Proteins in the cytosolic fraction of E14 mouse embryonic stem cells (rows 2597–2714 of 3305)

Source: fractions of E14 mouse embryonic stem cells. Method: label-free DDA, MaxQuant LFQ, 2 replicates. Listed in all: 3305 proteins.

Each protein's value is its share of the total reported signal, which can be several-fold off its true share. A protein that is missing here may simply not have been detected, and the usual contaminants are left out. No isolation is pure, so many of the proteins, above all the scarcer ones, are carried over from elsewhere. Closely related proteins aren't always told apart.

{"rank": 2597, "gene name": "Katna1", "protein": "Katanin p60 ATPase-containing subunit A1", "amount (ppm)": 9.8, "seen in": "1/2", "usual location": "cytoplasm and midbody"}
{"rank": 2598, "gene name": "Sdhaf2", "protein": "Succinate dehydrogenase assembly factor 2, mitochondrial", "amount (ppm)": 9.8, "seen in": "1/2", "usual location": "mitochondrion"}
{"rank": 2599, "gene name": "Tmem87a", "protein": "Transmembrane protein 87A", "amount (ppm)": 9.8, "seen in": "1/2", "usual location": "cell membrane and Golgi"}
{"rank": 2600, "gene name": "Tex30", "protein": "Testis-expressed protein 30", "amount (ppm)": 9.8, "seen in": "1/2", "usual location": ""}
{"rank": 2601, "gene name": "Apobec3", "protein": "DNA dC->dU-editing enzyme APOBEC-3", "amount (ppm)": 9.7, "seen in": "1/2", "usual location": "cytoplasm"}
{"rank": 2602, "gene name": "Pisd", "protein": "Phosphatidylserine decarboxylase proenzyme, mitochondrial", "amount (ppm)": 9.7, "seen in": "1/2", "usual location": "mitochondrion and cytoplasm"}
{"rank": 2603, "gene name": "Tmed1", "protein": "Transmembrane emp24 domain-containing protein 1", "amount (ppm)": 9.7, "seen in": "1/2", "usual location": "cell membrane and endoplasmic reticulum"}
{"rank": 2604, "gene name": "Spats2", "protein": "Spermatogenesis-associated serine-rich protein 2", "amount (ppm)": 9.7, "seen in": "1/2", "usual location": "cytoplasm"}
{"rank": 2605, "gene name": "Ccdc97", "protein": "Coiled-coil domain-containing protein 97", "amount (ppm)": 9.7, "seen in": "2/2", "usual location": "nucleus"}
{"rank": 2606, "gene name": "Pld3", "protein": "5'-3' exonuclease PLD3", "amount (ppm)": 9.7, "seen in": "1/2", "usual location": "endoplasmic reticulum and lysosome"}
{"rank": 2607, "gene name": "Gabarapl2", "protein": "Gamma-aminobutyric acid receptor-associated protein-like 2", "amount (ppm)": 9.7, "seen in": "1/2", "usual location": "cytoplasmic vesicle and autophagosome"}
{"rank": 2608, "gene name": "Rcn3", "protein": "Reticulocalbin-3", "amount (ppm)": 9.6, "seen in": "1/2", "usual location": "endoplasmic reticulum"}
{"rank": 2609, "gene name": "Glipr2", "protein": "Golgi-associated plant pathogenesis-related protein 1", "amount (ppm)": 9.6, "seen in": "1/2", "usual location": "Golgi"}
{"rank": 2610, "gene name": "Scrn2", "protein": "Secernin-2", "amount (ppm)": 9.6, "seen in": "1/2", "usual location": ""}
{"rank": 2611, "gene name": "Ttc39b", "protein": "Tetratricopeptide repeat protein 39B", "amount (ppm)": 9.6, "seen in": "1/2", "usual location": ""}
{"rank": 2612, "gene name": "Eef1akmt1", "protein": "EEF1A lysine methyltransferase 1", "amount (ppm)": 9.6, "seen in": "1/2", "usual location": "cytoplasm"}
{"rank": 2613, "gene name": "Mrpl21", "protein": "Large ribosomal subunit protein bL21m", "amount (ppm)": 9.6, "seen in": "1/2", "usual location": "mitochondrion"}
{"rank": 2614, "gene name": "Kyat3", "protein": "Kynurenine--oxoglutarate transaminase 3", "amount (ppm)": 9.6, "seen in": "1/2", "usual location": ""}
{"rank": 2615, "gene name": "Mak16", "protein": "Protein MAK16 homolog", "amount (ppm)": 9.6, "seen in": "1/2", "usual location": "nucleus and nucleolus"}
{"rank": 2616, "gene name": "Natd1", "protein": "Protein NATD1", "amount (ppm)": 9.5, "seen in": "1/2", "usual location": ""}
{"rank": 2617, "gene name": "Rabggtb", "protein": "Geranylgeranyl transferase type-2 subunit beta", "amount (ppm)": 9.5, "seen in": "2/2", "usual location": ""}
{"rank": 2618, "gene name": "Ccnb2", "protein": "G2/mitotic-specific cyclin-B2", "amount (ppm)": 9.5, "seen in": "1/2", "usual location": ""}
{"rank": 2619, "gene name": "Lnpep", "protein": "Leucyl-cystinyl aminopeptidase", "amount (ppm)": 9.5, "seen in": "1/2", "usual location": "cell membrane and endomembrane system"}
{"rank": 2620, "gene name": "Fbxo2", "protein": "F-box only protein 2", "amount (ppm)": 9.5, "seen in": "1/2", "usual location": "cytoplasm and microsome membrane"}
{"rank": 2621, "gene name": "Mrpl44", "protein": "Large ribosomal subunit protein mL44", "amount (ppm)": 9.5, "seen in": "1/2", "usual location": "mitochondrion"}
{"rank": 2622, "gene name": "Cd151", "protein": "CD151 antigen", "amount (ppm)": 9.5, "seen in": "1/2", "usual location": "cell membrane"}
{"rank": 2623, "gene name": "Cpsf4", "protein": "Cleavage and polyadenylation specificity factor subunit 4", "amount (ppm)": 9.5, "seen in": "1/2", "usual location": "nucleus"}
{"rank": 2624, "gene name": "Tut1", "protein": "Speckle targeted PIP5K1A-regulated poly(A) polymerase", "amount (ppm)": 9.5, "seen in": "1/2", "usual location": "nucleus and nucleolus"}
{"rank": 2625, "gene name": "Dctn4", "protein": "Dynactin subunit 4", "amount (ppm)": 9.4, "seen in": "1/2", "usual location": "cytoplasm and cytoskeleton"}
{"rank": 2626, "gene name": "Chmp5", "protein": "Charged multivesicular body protein 5", "amount (ppm)": 9.4, "seen in": "1/2", "usual location": "cytoplasm and cytosol"}
{"rank": 2627, "gene name": "Gstm2", "protein": "Glutathione S-transferase Mu 2", "amount (ppm)": 9.4, "seen in": "1/2", "usual location": "cytoplasm"}
{"rank": 2628, "gene name": "Cemip2", "protein": "Cell surface hyaluronidase", "amount (ppm)": 9.4, "seen in": "1/2", "usual location": "cell membrane"}
{"rank": 2629, "gene name": "Golga3", "protein": "Golgin subfamily A member 3", "amount (ppm)": 9.3, "seen in": "1/2", "usual location": "cytoplasm and Golgi"}
{"rank": 2630, "gene name": "Hccs", "protein": "Holocytochrome c-type synthase", "amount (ppm)": 9.3, "seen in": "1/2", "usual location": "mitochondrion and membrane"}
{"rank": 2631, "gene name": "Gfer", "protein": "FAD-linked sulfhydryl oxidase ALR", "amount (ppm)": 9.3, "seen in": "1/2", "usual location": "mitochondrion"}
{"rank": 2632, "gene name": "Trmt61a", "protein": "tRNA (adenine(58)-N(1))-methyltransferase catalytic subunit TRMT61A", "amount (ppm)": 9.3, "seen in": "1/2", "usual location": "nucleus"}
{"rank": 2633, "gene name": "Gstt2", "protein": "Glutathione S-transferase theta-2", "amount (ppm)": 9.3, "seen in": "1/2", "usual location": "cytoplasm and cytosol"}
{"rank": 2634, "gene name": "Bacc1", "protein": "BPTF-associated chromatin complex component 1", "amount (ppm)": 9.3, "seen in": "1/2", "usual location": "nucleus"}
{"rank": 2635, "gene name": "Fads1", "protein": "Acyl-CoA (8-3)-desaturase", "amount (ppm)": 9.3, "seen in": "1/2", "usual location": "endoplasmic reticulum and mitochondrion"}
{"rank": 2636, "gene name": "Gins2", "protein": "DNA replication complex GINS protein PSF2", "amount (ppm)": 9.3, "seen in": "1/2", "usual location": "nucleus and chromosome"}
{"rank": 2637, "gene name": "Plod2", "protein": "Procollagen-lysine,2-oxoglutarate 5-dioxygenase 2", "amount (ppm)": 9.3, "seen in": "1/2", "usual location": "rough endoplasmic reticulum membrane"}
{"rank": 2638, "gene name": "Sec63", "protein": "Translocation protein SEC63 homolog", "amount (ppm)": 9.3, "seen in": "1/2", "usual location": "endoplasmic reticulum"}
{"rank": 2639, "gene name": "Prkar2a", "protein": "cAMP-dependent protein kinase type II-alpha regulatory subunit", "amount (ppm)": 9.3, "seen in": "1/2", "usual location": "cytoplasm and cell membrane"}
{"rank": 2640, "gene name": "Rtn1", "protein": "Reticulon-1", "amount (ppm)": 9.3, "seen in": "1/2", "usual location": "endoplasmic reticulum and Golgi"}
{"rank": 2641, "gene name": "Mcam", "protein": "Cell surface glycoprotein MUC18", "amount (ppm)": 9.2, "seen in": "1/2", "usual location": "membrane"}
{"rank": 2642, "gene name": "Cog7", "protein": "Conserved oligomeric Golgi complex subunit 7", "amount (ppm)": 9.2, "seen in": "1/2", "usual location": "Golgi"}
{"rank": 2643, "gene name": "Dhps", "protein": "Deoxyhypusine synthase", "amount (ppm)": 9.2, "seen in": "1/2", "usual location": ""}
{"rank": 2644, "gene name": "Sec62", "protein": "Translocation protein SEC62", "amount (ppm)": 9.2, "seen in": "1/2", "usual location": "endoplasmic reticulum"}
{"rank": 2645, "gene name": "Mical1", "protein": "[F-actin]-monooxygenase MICAL1", "amount (ppm)": 9.2, "seen in": "1/2", "usual location": "cytoplasm and cytoskeleton"}
{"rank": 2646, "gene name": "Ap1m2", "protein": "AP-1 complex subunit mu-2", "amount (ppm)": 9.1, "seen in": "1/2", "usual location": "Golgi and cytoplasmic vesicle"}
{"rank": 2647, "gene name": "Mad1l1", "protein": "Mitotic spindle assembly checkpoint protein MAD1", "amount (ppm)": 9.1, "seen in": "1/2", "usual location": "nucleus and chromosome"}
{"rank": 2648, "gene name": "Myo18a", "protein": "Unconventional myosin-XVIIIa", "amount (ppm)": 9.1, "seen in": "1/2", "usual location": "Golgi and cytoplasm"}
{"rank": 2649, "gene name": "Csrp2", "protein": "Cysteine and glycine-rich protein 2", "amount (ppm)": 9.1, "seen in": "1/2", "usual location": "nucleus"}
{"rank": 2650, "gene name": "Samm50", "protein": "Sorting and assembly machinery component 50 homolog", "amount (ppm)": 9.1, "seen in": "1/2", "usual location": "mitochondrion and cytoplasm"}
{"rank": 2651, "gene name": "Med23", "protein": "Mediator of RNA polymerase II transcription subunit 23", "amount (ppm)": 9.1, "seen in": "2/2", "usual location": "nucleus"}
{"rank": 2652, "gene name": "Ahsa2", "protein": "Activator of 90 kDa heat shock protein ATPase homolog 2", "amount (ppm)": 9, "seen in": "1/2", "usual location": ""}
{"rank": 2653, "gene name": "Atg5", "protein": "Autophagy protein 5", "amount (ppm)": 9, "seen in": "1/2", "usual location": "cytoplasm and preautophagosomal structure membrane"}
{"rank": 2654, "gene name": "Nceh1", "protein": "Neutral cholesterol ester hydrolase 1", "amount (ppm)": 9, "seen in": "1/2", "usual location": "cell membrane and microsome"}
{"rank": 2655, "gene name": "Rhot1", "protein": "Mitochondrial Rho GTPase 1", "amount (ppm)": 9, "seen in": "1/2", "usual location": "mitochondrion"}
{"rank": 2656, "gene name": "Cecr2", "protein": "Chromatin remodeling regulator CECR2", "amount (ppm)": 9, "seen in": "1/2", "usual location": "nucleus"}
{"rank": 2657, "gene name": "Rnf114", "protein": "E3 ubiquitin-protein ligase RNF114", "amount (ppm)": 9, "seen in": "1/2", "usual location": "cytoplasm and nucleus"}
{"rank": 2658, "gene name": "Mtf2", "protein": "Metal-response element-binding transcription factor 2", "amount (ppm)": 9, "seen in": "1/2", "usual location": "nucleus"}
{"rank": 2659, "gene name": "Sp3", "protein": "Transcription factor Sp3", "amount (ppm)": 9, "seen in": "1/2", "usual location": "nucleus and pml body"}
{"rank": 2660, "gene name": "Vps52", "protein": "Vacuolar protein sorting-associated protein 52 homolog", "amount (ppm)": 9, "seen in": "1/2", "usual location": "Golgi and endosome membrane"}
{"rank": 2661, "gene name": "Jakmip3", "protein": "Janus kinase and microtubule-interacting protein 3", "amount (ppm)": 9, "seen in": "1/2", "usual location": "Golgi"}
{"rank": 2662, "gene name": "Nudt2", "protein": "Bis(5'-nucleosyl)-tetraphosphatase [asymmetrical]", "amount (ppm)": 8.9, "seen in": "1/2", "usual location": ""}
{"rank": 2663, "gene name": "Atl3", "protein": "Atlastin-3", "amount (ppm)": 8.9, "seen in": "1/2", "usual location": "endoplasmic reticulum"}
{"rank": 2664, "gene name": "Bag3", "protein": "BAG family molecular chaperone regulator 3", "amount (ppm)": 8.9, "seen in": "1/2", "usual location": "nucleus and cytoplasm"}
{"rank": 2665, "gene name": "Pbk", "protein": "Lymphokine-activated killer T-cell-originated protein kinase", "amount (ppm)": 8.9, "seen in": "1/2", "usual location": ""}
{"rank": 2666, "gene name": "Ube2q1", "protein": "Ubiquitin-conjugating enzyme E2 Q1", "amount (ppm)": 8.9, "seen in": "1/2", "usual location": "nucleus and cell projection"}
{"rank": 2667, "gene name": "FAM120A", "protein": "Constitutive coactivator of PPAR-gamma-like protein 1", "amount (ppm)": 8.8, "seen in": "1/2", "usual location": "cytoplasm and cell membrane"}
{"rank": 2668, "gene name": "Gpd1l", "protein": "Glycerol-3-phosphate dehydrogenase 1-like protein", "amount (ppm)": 8.8, "seen in": "1/2", "usual location": "cytoplasm"}
{"rank": 2669, "gene name": "Stxbp2", "protein": "Syntaxin-binding protein 2", "amount (ppm)": 8.8, "seen in": "1/2", "usual location": ""}
{"rank": 2670, "gene name": "Wwc2", "protein": "Protein WWC2", "amount (ppm)": 8.8, "seen in": "1/2", "usual location": "cytoplasm and cytosol"}
{"rank": 2671, "gene name": "Mrpl3", "protein": "Large ribosomal subunit protein uL3m", "amount (ppm)": 8.8, "seen in": "1/2", "usual location": "mitochondrion"}
{"rank": 2672, "gene name": "Noct", "protein": "Nocturnin", "amount (ppm)": 8.8, "seen in": "1/2", "usual location": "cytoplasm and nucleus"}
{"rank": 2673, "gene name": "Gatd1", "protein": "Glutamine amidotransferase-like class 1 domain-containing protein 1", "amount (ppm)": 8.8, "seen in": "1/2", "usual location": "secreted and early endosome"}
{"rank": 2674, "gene name": "Rars2", "protein": "Probable arginine--tRNA ligase, mitochondrial", "amount (ppm)": 8.8, "seen in": "1/2", "usual location": "mitochondrion"}
{"rank": 2675, "gene name": "Rabgap1", "protein": "Rab GTPase-activating protein 1", "amount (ppm)": 8.8, "seen in": "1/2", "usual location": "cytoplasm and cytosol"}
{"rank": 2676, "gene name": "Ufc1", "protein": "Ubiquitin-fold modifier-conjugating enzyme 1", "amount (ppm)": 8.7, "seen in": "1/2", "usual location": ""}
{"rank": 2677, "gene name": "Acad11", "protein": "Acyl-CoA dehydrogenase family member 11", "amount (ppm)": 8.7, "seen in": "1/2", "usual location": "peroxisome and mitochondrion"}
{"rank": 2678, "gene name": "Wdr48", "protein": "WD repeat-containing protein 48", "amount (ppm)": 8.7, "seen in": "1/2", "usual location": "nucleus and cytoplasm"}
{"rank": 2679, "gene name": "Med4", "protein": "Mediator of RNA polymerase II transcription subunit 4", "amount (ppm)": 8.7, "seen in": "1/2", "usual location": "nucleus"}
{"rank": 2680, "gene name": "Pou2f1", "protein": "POU domain, class 2, transcription factor 1", "amount (ppm)": 8.6, "seen in": "1/2", "usual location": "nucleus"}
{"rank": 2681, "gene name": "Emc2", "protein": "ER membrane protein complex subunit 2", "amount (ppm)": 8.6, "seen in": "1/2", "usual location": "endoplasmic reticulum"}
{"rank": 2682, "gene name": "Ube2v2", "protein": "Ubiquitin-conjugating enzyme E2 variant 2", "amount (ppm)": 8.6, "seen in": "1/2", "usual location": ""}
{"rank": 2683, "gene name": "Gcdh", "protein": "Glutaryl-CoA dehydrogenase, mitochondrial", "amount (ppm)": 8.6, "seen in": "1/2", "usual location": "mitochondrion"}
{"rank": 2684, "gene name": "Bin1", "protein": "Myc box-dependent-interacting protein 1", "amount (ppm)": 8.6, "seen in": "1/2", "usual location": "nucleus and cytoplasm"}
{"rank": 2685, "gene name": "Nradd", "protein": "Death domain-containing membrane protein NRADD", "amount (ppm)": 8.6, "seen in": "1/2", "usual location": "cell membrane and nucleus"}
{"rank": 2686, "gene name": "Uqcrh", "protein": "Cytochrome b-c1 complex subunit 6, mitochondrial", "amount (ppm)": 8.6, "seen in": "1/2", "usual location": "mitochondrion"}
{"rank": 2687, "gene name": "Adat2", "protein": "tRNA-specific adenosine deaminase 2", "amount (ppm)": 8.6, "seen in": "1/2", "usual location": ""}
{"rank": 2688, "gene name": "Ifi30", "protein": "Gamma-interferon-inducible lysosomal thiol reductase", "amount (ppm)": 8.6, "seen in": "1/2", "usual location": "secreted and lysosome"}
{"rank": 2689, "gene name": "Znf830", "protein": "Zinc finger protein 830", "amount (ppm)": 8.6, "seen in": "1/2", "usual location": "nucleus and chromosome"}
{"rank": 2690, "gene name": "Trappc3", "protein": "Trafficking protein particle complex subunit 3", "amount (ppm)": 8.6, "seen in": "1/2", "usual location": "Golgi and endoplasmic reticulum"}
{"rank": 2691, "gene name": "Cdc123", "protein": "Translation initiation factor eIF2 assembly protein", "amount (ppm)": 8.6, "seen in": "1/2", "usual location": "cytoplasm"}
{"rank": 2692, "gene name": "Rnf20", "protein": "E3 ubiquitin-protein ligase BRE1A", "amount (ppm)": 8.5, "seen in": "1/2", "usual location": "nucleus"}
{"rank": 2693, "gene name": "Plin2", "protein": "Perilipin-2", "amount (ppm)": 8.5, "seen in": "1/2", "usual location": "membrane and lipid droplet"}
{"rank": 2694, "gene name": "Mrps26", "protein": "Small ribosomal subunit protein mS26", "amount (ppm)": 8.5, "seen in": "1/2", "usual location": "mitochondrion"}
{"rank": 2695, "gene name": "Gmpr2", "protein": "GMP reductase 2", "amount (ppm)": 8.5, "seen in": "1/2", "usual location": ""}
{"rank": 2696, "gene name": "Alg13", "protein": "UDP-N-acetylglucosamine transferase subunit ALG13", "amount (ppm)": 8.5, "seen in": "1/2", "usual location": "endoplasmic reticulum"}
{"rank": 2697, "gene name": "Cpt2", "protein": "Carnitine O-palmitoyltransferase 2, mitochondrial", "amount (ppm)": 8.5, "seen in": "1/2", "usual location": "mitochondrion"}
{"rank": 2698, "gene name": "Lbr", "protein": "Delta(14)-sterol reductase LBR", "amount (ppm)": 8.5, "seen in": "1/2", "usual location": "nucleus and cytoplasm"}
{"rank": 2699, "gene name": "Mrpl28", "protein": "Large ribosomal subunit protein bL28m", "amount (ppm)": 8.5, "seen in": "1/2", "usual location": "mitochondrion"}
{"rank": 2700, "gene name": "Ark2n", "protein": "Protein ARK2N", "amount (ppm)": 8.5, "seen in": "1/2", "usual location": "nucleus"}
{"rank": 2701, "gene name": "Zwilch", "protein": "Protein zwilch homolog", "amount (ppm)": 8.5, "seen in": "1/2", "usual location": "chromosome and centromere"}
{"rank": 2702, "gene name": "Coasy", "protein": "Bifunctional coenzyme A synthase", "amount (ppm)": 8.5, "seen in": "1/2", "usual location": "cytoplasm and mitochondrion"}
{"rank": 2703, "gene name": "Lefty2/Lefty1", "protein": "Left-right determination factor 2", "amount (ppm)": 8.4, "seen in": "1/2", "usual location": "secreted"}
{"rank": 2704, "gene name": "Apip", "protein": "Methylthioribulose-1-phosphate dehydratase", "amount (ppm)": 8.4, "seen in": "1/2", "usual location": "cytoplasm"}
{"rank": 2705, "gene name": "Phpt1", "protein": "14 kDa phosphohistidine phosphatase", "amount (ppm)": 8.4, "seen in": "1/2", "usual location": "cytoplasm"}
{"rank": 2706, "gene name": "Dnajc17", "protein": "DnaJ homolog subfamily C member 17", "amount (ppm)": 8.4, "seen in": "1/2", "usual location": "cytoplasm and nucleus"}
{"rank": 2707, "gene name": "Ptprf", "protein": "Receptor-type tyrosine-protein phosphatase F", "amount (ppm)": 8.4, "seen in": "1/2", "usual location": "membrane"}
{"rank": 2708, "gene name": "Vps28", "protein": "Vacuolar protein sorting-associated protein 28 homolog", "amount (ppm)": 8.4, "seen in": "1/2", "usual location": "cell membrane and late endosome membrane"}
{"rank": 2709, "gene name": "Jarid2", "protein": "Protein Jumonji", "amount (ppm)": 8.4, "seen in": "2/2", "usual location": "nucleus"}
{"rank": 2710, "gene name": "Rpl37", "protein": "Large ribosomal subunit protein eL37", "amount (ppm)": 8.4, "seen in": "1/2", "usual location": "cytoplasm"}
{"rank": 2711, "gene name": "Agpat4", "protein": "1-acyl-sn-glycerol-3-phosphate acyltransferase delta", "amount (ppm)": 8.3, "seen in": "1/2", "usual location": "endoplasmic reticulum"}
{"rank": 2712, "gene name": "Usp24", "protein": "Ubiquitin carboxyl-terminal hydrolase 24", "amount (ppm)": 8.3, "seen in": "1/2", "usual location": ""}
{"rank": 2713, "gene name": "Rfx1", "protein": "MHC class II regulatory factor RFX1", "amount (ppm)": 8.3, "seen in": "1/2", "usual location": "nucleus"}
{"rank": 2714, "gene name": "Zmat3", "protein": "Zinc finger matrin-type protein 3", "amount (ppm)": 8.3, "seen in": "1/2", "usual location": "nucleus and nucleolus"}